Chlamydomonas reinhardtii TOC34 (Translocase of chloroplast 34 homolog, chloroplastic)

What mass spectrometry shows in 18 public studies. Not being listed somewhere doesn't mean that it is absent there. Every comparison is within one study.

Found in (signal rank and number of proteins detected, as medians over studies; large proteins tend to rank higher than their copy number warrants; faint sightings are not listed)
  cultured cells  rank 860 of 2700 (16 studies, middle half 820 to 1000)

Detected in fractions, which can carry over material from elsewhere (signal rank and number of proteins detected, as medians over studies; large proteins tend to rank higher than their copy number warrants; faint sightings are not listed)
  cultured cells, thylakoid membranes  rank 320 of 1300 (1 study)
  cultured cells, membranes  rank 400 of 1800 (1 study)